Equus caballus HDGFL2 – Hepatoma-derived growth factor-related protein 2 [A0A3Q2L8N9]

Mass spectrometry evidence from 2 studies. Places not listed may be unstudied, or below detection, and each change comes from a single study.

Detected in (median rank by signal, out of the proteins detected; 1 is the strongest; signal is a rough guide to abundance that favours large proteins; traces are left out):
- superficial digital flexor tendon — no. 460 of 4600 (1 study)
- common digital extensor tendon — no. 490 of 3800 (1 study)
- deep digital flexor tendon — no. 620 of 3900 (1 study)
- endometrium — no. 1200 of 2000 (1 study)